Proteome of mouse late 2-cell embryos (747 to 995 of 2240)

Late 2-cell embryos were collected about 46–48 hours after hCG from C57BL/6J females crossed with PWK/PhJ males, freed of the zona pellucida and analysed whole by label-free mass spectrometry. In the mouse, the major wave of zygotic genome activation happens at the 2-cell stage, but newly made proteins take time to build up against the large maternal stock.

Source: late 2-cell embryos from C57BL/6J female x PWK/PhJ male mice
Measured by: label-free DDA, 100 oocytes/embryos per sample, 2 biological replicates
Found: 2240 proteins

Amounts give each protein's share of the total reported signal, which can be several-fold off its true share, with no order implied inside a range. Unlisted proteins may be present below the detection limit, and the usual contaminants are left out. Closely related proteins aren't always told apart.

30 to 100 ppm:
symbol,protein id,name
Abcd3,P55096,ATP-binding cassette sub-family D member 3
Abcf3,Q8K268,ATP-binding cassette sub-family F member 3
Abhd12,Q99LR1,Lysophosphatidylserine lipase ABHD12
Accsl,Q3UX83,Probable inactive 1-aminocyclopropane-1-carboxylate synthase-like protein 2
Acly,Q91V92,ATP-citrate synthase
Akr1b8,P45377,Aldose reductase-related protein 2
Aldh3a2,P47740,Aldehyde dehydrogenase family 3 member A2
Aldh5a1,Q8BWF0,"Succinate-semialdehyde dehydrogenase, mitochondrial"
Alpg,P24823,"Alkaline phosphatase, germ cell type"
Anp32a,O35381,Acidic leucine-rich nuclear phosphoprotein 32 family member A
Ap1m2,Q9WVP1,AP-1 complex subunit mu-2
Ap2b1,Q9DBG3,AP-2 complex subunit beta
Armc10,Q9D0L7,Armadillo repeat-containing protein 10
Arpc3,Q9JM76,Actin-related protein 2/3 complex subunit 3
Arpc4,P59999,Actin-related protein 2/3 complex subunit 4
Arpc5l,Q9D898,Actin-related protein 2/3 complex subunit 5-like protein
Atp5f1d,Q9D3D9,"ATP synthase F(1) complex subunit delta, mitochondrial"
Atp5pf,P97450,"ATP synthase peripheral stalk subunit F6, mitochondrial"
Atp6ap1,Q9R1Q9,V-type proton ATPase subunit S1
Atp6v1e1,P50518,V-type proton ATPase subunit E 1
Atp6v1h,Q8BVE3,V-type proton ATPase subunit H
Bin2,D3Z6Q9,Bridging integrator 2
Blmh,Q8R016,Bleomycin hydrolase
Bpnt1,Q9Z0S1,"3'(2'),5'-bisphosphate nucleotidase 1"
Cab39l,Q9DB16,Calcium-binding protein 39-like
Cars1,Q9ER72,"Cysteine--tRNA ligase, cytoplasmic"
Cenpe,Q6RT24,Centromere-associated protein E
Ciao1,Q99KN2,Probable cytosolic iron-sulfur protein assembly protein CIAO1
Ciao2b,Q9D187,Cytosolic iron-sulfur assembly component 2B
Ciapin1,Q8WTY4,Anamorsin
Cnot7,Q60809,CCR4-NOT transcription complex subunit 7
Coasy,Q9DBL7,Bifunctional coenzyme A synthase
Cox6c,Q9CPQ1,Cytochrome c oxidase subunit 6C
Cpne3,Q8BT60,Copine-3
Crip2,Q9DCT8,Cysteine-rich protein 2
Crk,Q64010,Adapter molecule crk
Crym,O54983,Ketimine reductase mu-crystallin
Csnk2a2,O54833,Casein kinase II subunit alpha'
Csnk2b,P67871,Casein kinase II subunit beta
Ctnna1,P26231,Catenin alpha-1
Ctsd,P18242,Cathepsin D
Cyc1,Q9D0M3,"Cytochrome c1, heme protein, mitochondrial"
Cycs,P62897,"Cytochrome c, somatic"
Dars1,Q922B2,"Aspartate--tRNA ligase, cytoplasmic"
Dctn1,O08788,Dynactin subunit 1
Dctpp1,Q9QY93,dCTP pyrophosphatase 1
Ddx5,Q61656,Probable ATP-dependent RNA helicase DDX5
Dnaaf5,B9EJR8,Dynein axonemal assembly factor 5
Dnajb11,Q99KV1,DnaJ homolog subfamily B member 11
Dnajc3,Q91YW3,DnaJ homolog subfamily C member 3
Dynlrb1,P62627,Dynein light chain roadblock-type 1
Echdc3,Q9D7J9,"Enoyl-CoA hydratase domain-containing protein 3, mitochondrial"
Eif1,P48024,Eukaryotic translation initiation factor 1
Eif1ax,Q8BMJ3,"Eukaryotic translation initiation factor 1A, X-chromosomal"
Eif3a,P23116,Eukaryotic translation initiation factor 3 subunit A
Eif3b,Q8JZQ9,Eukaryotic translation initiation factor 3 subunit B
Eif3c,Q8R1B4,Eukaryotic translation initiation factor 3 subunit C
Eif3i,Q9QZD9,Eukaryotic translation initiation factor 3 subunit I
Eif3j1/Eif3j2,Q3UGC7,Eukaryotic translation initiation factor 3 subunit J-A
Eif3j2,Q66JS6,Eukaryotic translation initiation factor 3 subunit J-B
Eif3k,Q9DBZ5,Eukaryotic translation initiation factor 3 subunit K
Eif3m,Q99JX4,Eukaryotic translation initiation factor 3 subunit M
Eif4g1,Q6NZJ6,Eukaryotic translation initiation factor 4 gamma 1
Eif4g2,Q62448,Eukaryotic translation initiation factor 4 gamma 2
Epb41l2,O70318,Band 4.1-like protein 2
Ern1,Q9EQY0,Serine/threonine-protein kinase/endoribonuclease IRE1
Esd,Q9R0P3,S-formylglutathione hydrolase
Esyt1,Q3U7R1,Extended synaptotagmin-1
Etf1,Q8BWY3,Eukaryotic peptide chain release factor subunit 1
Ethe1,Q9DCM0,"Persulfide dioxygenase ETHE1, mitochondrial"
Fam177a1,Q8BR63,Protein FAM177A1
Fbp2,P70695,"Fructose-1,6-bisphosphatase isozyme 2"
Fbxo7,Q3U7U3,F-box only protein 7
Fis1,Q9CQ92,Mitochondrial fission 1 protein
Flna,Q8BTM8,Filamin-A
Fpgs,P48760,"Folylpolyglutamate synthase, mitochondrial"
Gclm,O09172,Glutamate--cysteine ligase regulatory subunit
Gdi1,P50396,Rab GDP dissociation inhibitor alpha
Gfus,P23591,GDP-L-fucose synthase
Glod4,Q9CPV4,Glyoxalase domain-containing protein 4
Glrx5,Q80Y14,"Glutaredoxin-related protein 5, mitochondrial"
Gnb4,P29387,Guanine nucleotide-binding protein subunit beta-4
Gng12,Q9DAS9,Guanine nucleotide-binding protein G(I)/G(S)/G(O) subunit gamma-12
Golga5,Q9QYE6,Golgin subfamily A member 5
Gorasp2,Q99JX3,Golgi reassembly-stacking protein 2
Gpx1,P11352,Glutathione peroxidase 1
Grpel1,Q99LP6,"GrpE protein homolog 1, mitochondrial"
Gspt1,Q8R050,Eukaryotic peptide chain release factor GTP-binding subunit ERF3A
H2ac20/Hist2h2aa1,Q64523,Histone H2A type 2-C
H2ax,P27661,Histone H2AX
Hdlbp,Q8VDJ3,Vigilin
Hectd1,Q69ZR2,E3 ubiquitin-protein ligase HECTD1
Hip1r,Q9JKY5,Huntingtin-interacting protein 1-related protein
Hmgcs1,Q8JZK9,"Hydroxymethylglutaryl-CoA synthase, cytoplasmic"
Hnrnpab,Q99020,Heterogeneous nuclear ribonucleoprotein A/B
Hnrnpd,Q60668,Heterogeneous nuclear ribonucleoprotein D0
Hnrnph1,O35737,Heterogeneous nuclear ribonucleoprotein H
Hnrnpu,Q8VEK3,Heterogeneous nuclear ribonucleoprotein U
Hspa1b/Hspa1a,P17879,Heat shock 70 kDa protein 1B
Iars2,Q8BIJ6,"Isoleucine--tRNA ligase, mitochondrial"
Ipo7,Q9EPL8,Importin-7
Kars1,Q99MN1,Lysine--tRNA ligase
Khdc1c,Q4KL78,KH homology domain-containing protein 1C
Kif23,E9Q5G3,Kinesin-like protein KIF23
Kpna3,O35344,Importin subunit alpha-4
Lactb,Q9EP89,"Serine beta-lactamase-like protein LACTB, mitochondrial"
Lamtor5,Q9D1L9,Ragulator complex protein LAMTOR5
Lancl2,Q9JJK2,LanC-like protein 2
Ldhd,Q7TNG8,"Probable D-lactate dehydrogenase, mitochondrial"
Lhpp,Q9D7I5,Phospholysine phosphohistidine inorganic pyrophosphate phosphatase
Lman1,Q9D0F3,Protein ERGIC-53
Lrpprc,Q6PB66,"Leucine-rich PPR motif-containing protein, mitochondrial"
Lsm3,P62311,U6 snRNA-associated Sm-like protein LSm3
Lypla2,Q9WTL7,Acyl-protein thioesterase 2
Mad2l1,Q9Z1B5,Mitotic spindle assembly checkpoint protein MAD2A
Manf,Q9CXI5,Mesencephalic astrocyte-derived neurotrophic factor
Mcm3,P25206,DNA replication licensing factor MCM3
Mcm6,P97311,DNA replication licensing factor MCM6
Me1,P06801,NADP-dependent malic enzyme
Metap2,O08663,Methionine aminopeptidase 2
Micos13,Q8R404,MICOS complex subunit MIC13
Mlec,Q6ZQI3,Malectin
Mlycd,Q99J39,"Malonyl-CoA decarboxylase, mitochondrial"
Mob4,Q6PEB6,MOB-like protein phocein
Mtco1,P00397,Cytochrome c oxidase subunit 1
Myo10,F8VQB6,Unconventional myosin-X
Naalad2,Q9CZR2,N-acetylated-alpha-linked acidic dipeptidase 2
Nadk2,Q8C5H8,"NAD kinase 2, mitochondrial"
Naxd,Q9CZ42,ATP-dependent (S)-NAD(P)H-hydrate dehydratase
Ndufb10,Q9DCS9,NADH dehydrogenase [ubiquinone] 1 beta subcomplex subunit 10
Ndufs2,Q91WD5,"NADH dehydrogenase [ubiquinone] iron-sulfur protein 2, mitochondrial"
Ndufs3,Q9DCT2,"NADH dehydrogenase [ubiquinone] iron-sulfur protein 3, mitochondrial"
Ndufv1,Q91YT0,"NADH dehydrogenase [ubiquinone] flavoprotein 1, mitochondrial"
Nfs1,Q9Z1J3,Cysteine desulfurase
Ngly1,Q9JI78,Peptide-N(4)-(N-acetyl-beta-glucosaminyl)asparagine amidase
Nit2,Q9JHW2,Omega-amidase NIT2
Nlrp4e,Q66X19,"NACHT, LRR and PYD domains-containing protein 4E"
Nploc4,P60670,Nuclear protein localization protein 4 homolog
Nt5c2,Q3V1L4,Cytosolic purine 5'-nucleotidase
Oat,P29758,"Ornithine aminotransferase, mitochondrial"
Oog3,Q3UWY1,Oogenesin-3
Osbp,Q3B7Z2,Oxysterol-binding protein 1
Ostf1,Q62422,Osteoclast-stimulating factor 1
Ovgp1,Q62010,Oviduct-specific glycoprotein
Oxct1,Q9D0K2,"Succinyl-CoA:3-ketoacid coenzyme A transferase 1, mitochondrial"
Paics,Q9DCL9,Bifunctional phosphoribosylaminoimidazole carboxylase/phosphoribosylaminoimidazole succinocarboxamide synthetase
Pcyox1,Q9CQF9,Prenylcysteine oxidase 1
Pdlim1,O70400,PDZ and LIM domain protein 1
Pdpk1,Q9Z2A0,3-phosphoinositide-dependent protein kinase 1
Pdxp,P60487,Chronophin
Pfn2,Q9JJV2,Profilin-2
Pgam5,Q8BX10,"Serine/threonine-protein phosphatase PGAM5, mitochondrial"
Pgd,Q9DCD0,"6-phosphogluconate dehydrogenase, decarboxylating"
Pgrmc2,Q80UU9,Membrane-associated progesterone receptor component 2
Pi4k2a,Q2TBE6,Phosphatidylinositol 4-kinase type 2-alpha
Pik3r4,Q8VD65,Phosphoinositide 3-kinase regulatory subunit 4
Pin1,Q9QUR7,Peptidyl-prolyl cis-trans isomerase NIMA-interacting 1
Pisd,Q8BSF4,"Phosphatidylserine decarboxylase proenzyme, mitochondrial"
Pitpna,P53810,Phosphatidylinositol transfer protein alpha isoform
Plxnb2,B2RXS4,Plexin-B2
Por,P37040,NADPH--cytochrome P450 reductase
Ppid,Q9CR16,Peptidyl-prolyl cis-trans isomerase D
Ppm1b,P36993,Protein phosphatase 1B
Ppox,P51175,Protoporphyrinogen oxidase
Ppp1cc,P63087,Serine/threonine-protein phosphatase PP1-gamma catalytic subunit
Psma3,O70435,Proteasome subunit alpha type-3
Psmb2,Q9R1P3,Proteasome subunit beta type-2
Psmb5,O55234,Proteasome subunit beta type-5
Psmb6,Q60692,Proteasome subunit beta type-6
Psmd12,Q9D8W5,26S proteasome non-ATPase regulatory subunit 12
Psmd13,Q9WVJ2,26S proteasome non-ATPase regulatory subunit 13
Psmd4,O35226,26S proteasome non-ATPase regulatory subunit 4
Psmd7,P26516,26S proteasome non-ATPase regulatory subunit 7
Psme3,P61290,Proteasome activator complex subunit 3
Ptrhd1,D3Z4S3,Putative peptidyl-tRNA hydrolase PTRHD1
Puf60,Q3UEB3,Poly(U)-binding-splicing factor PUF60
Rab10,P61027,Ras-related protein Rab-10
Rab18,P35293,Ras-related protein Rab-18
Rab22a,P35285,Ras-related protein Rab-22A
Rab3a,P63011,Ras-related protein Rab-3A
Rdh11,Q9QYF1,Retinol dehydrogenase 11
Reep5,Q60870,Receptor expression-enhancing protein 5
Rfpl4a,Q8VH31,Ret finger protein-like 4A
Rhot2,Q8JZN7,Mitochondrial Rho GTPase 2
Rnf121,Q8R1Z9,E3 ubiquitin ligase Rnf121
Rpl10a,P53026,Large ribosomal subunit protein uL1
Rpl11,Q9CXW4,Large ribosomal subunit protein uL5
Rpl14,Q9CR57,Large ribosomal subunit protein eL14
Rpl17,Q9CPR4,Large ribosomal subunit protein uL22
Rpl18a,P62717,Large ribosomal subunit protein eL20
Rpl23,P62830,Large ribosomal subunit protein uL14
Rpl27a,P14115,Large ribosomal subunit protein uL15
Rpl3,P27659,Large ribosomal subunit protein uL3
Rpl31,P62900,Large ribosomal subunit protein eL31
Rpl7,P14148,Large ribosomal subunit protein uL30
Rpl7a,P12970,Large ribosomal subunit protein eL8
Rps10,P63325,Small ribosomal subunit protein eS10
Rps14,P62264,Small ribosomal subunit protein uS11
Rps17,P63276,Small ribosomal subunit protein eS17
Rps18,P62270,Small ribosomal subunit protein uS13
Rps19,Q9CZX8,Small ribosomal subunit protein eS19
Rps20,P60867,Small ribosomal subunit protein uS10
Rps25,P62852,Small ribosomal subunit protein eS25
Rps6,P62754,Small ribosomal subunit protein eS6
Rps7,P62082,Small ribosomal subunit protein eS7
RTRAF,Q9CQE8,"RNA transcription, translation and transport factor protein"
Samm50,Q8BGH2,Sorting and assembly machinery component 50 homolog
Sdhb,Q9CQA3,"Succinate dehydrogenase [ubiquinone] iron-sulfur subunit, mitochondrial"
Sec23a,Q01405,Protein transport protein Sec23A
Sgta,Q8BJU0,Small glutamine-rich tetratricopeptide repeat-containing protein alpha
Sh3kbp1,Q8R550,SH3 domain-containing kinase-binding protein 1
Skic8,Q9ERF3,Superkiller complex protein 8
Slbp,P97440,Histone RNA hairpin-binding protein
Slc7a6os,Q7TPE5,Probable RNA polymerase II nuclear localization protein SLC7A6OS
Sms,P97355,Spermine synthase
Snx9,Q91VH2,Sorting nexin-9
Sod2,P09671,"Superoxide dismutase [Mn], mitochondrial"
Spag1,Q80ZX8,Sperm-associated antigen 1
Spast,Q9QYY8,Spastin
Spr,Q64105,Sepiapterin reductase
Spry4,Q9WTP2,Protein sprouty homolog 4
Sumo3,Q9Z172,Small ubiquitin-related modifier 3
Supt16h,Q920B9,FACT complex subunit SPT16
Supv3l1,Q80YD1,"ATP-dependent RNA helicase SUPV3L1, mitochondrial"
Surf4,Q64310,Surfeit locus protein 4
Syncrip,Q7TMK9,Heterogeneous nuclear ribonucleoprotein Q
Tardbp,Q921F2,TAR DNA-binding protein 43
Tars1,Q9D0R2,"Threonine--tRNA ligase 1, cytoplasmic"
Tfrc,Q62351,Transferrin receptor protein 1
Tigar,Q8BZA9,"Fructose-2,6-bisphosphatase TIGAR"
Tln2,Q71LX4,Talin-2
Tmed2,Q9R0Q3,Transmembrane emp24 domain-containing protein 2
Tmem135,Q9CYV5,Transmembrane protein 135
Trap1,Q9CQN1,"Heat shock protein 75 kDa, mitochondrial"
Trip12,G5E870,E3 ubiquitin-protein ligase TRIP12
Ttc9c,Q810A3,Tetratricopeptide repeat protein 9C
Txn2,P97493,"Thioredoxin, mitochondrial"
Ube2l3,P68037,Ubiquitin-conjugating enzyme E2 L3
Ube2s,Q921J4,Ubiquitin-conjugating enzyme E2 S
Ube2v2,Q9D2M8,Ubiquitin-conjugating enzyme E2 variant 2
Ubxn4,Q8VCH8,UBX domain-containing protein 4
Uqcrb,Q9D855,Cytochrome b-c1 complex subunit 7
Vapb,Q9QY76,Vesicle-associated membrane protein-associated protein B
Vcl,Q64727,Vinculin
Vkorc1,Q9CRC0,Vitamin K epoxide reductase complex subunit 1
Vma21,Q78T54,Vacuolar ATPase assembly integral membrane protein Vma21
Vma22,Q8VE99,Vacuolar ATPase assembly protein VMA22
Vps29,Q9QZ88,Vacuolar protein sorting-associated protein 29
Znrd2,P56873,Protein ZNRD2